# CAR 16:2;O

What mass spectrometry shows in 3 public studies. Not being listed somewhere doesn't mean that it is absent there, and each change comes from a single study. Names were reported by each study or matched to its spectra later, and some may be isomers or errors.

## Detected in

* blood serum (Homo sapiens): 1 study
* epididymal adipose tissue (Mus musculus): 1 study
* cerebral cortex (Mus musculus): 1 study
* liver (Mus musculus): 1 study
* skeletal muscle (Mus musculus): 1 study

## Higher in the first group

* immediately after race walk vs before race walk — serum of male student race-walking athletes — 2.2-fold (n=19)

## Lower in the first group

* aged (112 weeks) vs young (8 weeks) — femoral muscle of male C57BL/6J mice — 2.1-fold (n=5)